Title: Vacuolar cation/proton exchanger 1 (CAX1), Arabidopsis thaliana

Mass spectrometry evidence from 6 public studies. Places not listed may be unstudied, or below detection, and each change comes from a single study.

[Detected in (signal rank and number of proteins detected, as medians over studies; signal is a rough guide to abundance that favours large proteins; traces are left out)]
- rosette  #2200 of 4600 (2 studies, 1900 to 2400)
- shoot  #3000 of 5000 (2 studies, 1800 to 4200)
- whole plant  #4500 of 7500 (2 studies, 3300 to 5600)

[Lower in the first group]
- carbon starvation vs control with carbon, in Arabidopsis thaliana Col-0 plants: 3.9x (n=4)
- nitrogen starvation vs control with nitrogen, in Arabidopsis thaliana Col-0 plants: 2.4x (n=4)
- carbon starvation vs control with carbon, in atg5 knockout, in Arabidopsis thaliana plants: 2.8x (n=4)
- nitrogen starvation vs control with nitrogen, in atg5 knockout, in Arabidopsis thaliana plants: 3.2x (n=4); this study has 4 more such comparisons